# Urobilin

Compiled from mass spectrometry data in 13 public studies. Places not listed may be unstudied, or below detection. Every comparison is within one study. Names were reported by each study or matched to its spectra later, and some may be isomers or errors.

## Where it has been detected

- feces (Homo sapiens) [5 studies]
- blood plasma (Homo sapiens) [4 studies]
- blood serum (Homo sapiens) [2 studies]
- urine (Homo sapiens) [2 studies]
- feces (microbial community with Homo sapiens) [2 studies]
- blood serum (Homo sapiens with Plasmodium falciparum) [1 study]
- colon contents (Mus musculus) [1 study]
- kidney (Rattus norvegicus) [1 study]
- colon (Rattus norvegicus) [1 study]
- liver (Rattus norvegicus) [1 study]

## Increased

- Plasmodium falciparum malaria vs before infection [serum of children]: 5.1x (n=99)

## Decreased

- Crohn's disease vs non-IBD controls [human stool samples]: 66x (n=56)
- ulcerative colitis vs non-IBD controls [human stool samples]: 9.1x (n=56)
- exclusive enteral nutrition diet vs omnivore diet [stool of healthy adult volunteers]: 5.1x (n=10)